**psmd9 (26S proteasome non-ATPase regulatory subunit 9) in Danio rerio**

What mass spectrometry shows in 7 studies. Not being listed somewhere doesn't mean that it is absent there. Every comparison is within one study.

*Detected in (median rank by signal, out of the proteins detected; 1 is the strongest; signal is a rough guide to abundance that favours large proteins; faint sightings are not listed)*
embryo  no. 1600 of 3800 (1 study)
endothelial cells  no. 1200 of 2000 (1 study)
ventricle  no. 2600 of 5000 (1 study)
sperm  no. 2600 of 4700 (1 study)
liver  no. 2900 of 5200 (1 study)
atrium  no. 2900 of 5300 (1 study)
larval trunk  no. 3600 of 5700 (1 study)
PAC2 cells  no. 4200 of 6400 (1 study)

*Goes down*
day 18 (early stationary phase) vs day 7 (mid-exponential phase) [zebrafish PAC2 embryonic cell line cultured cells]: 1.9x (n=3)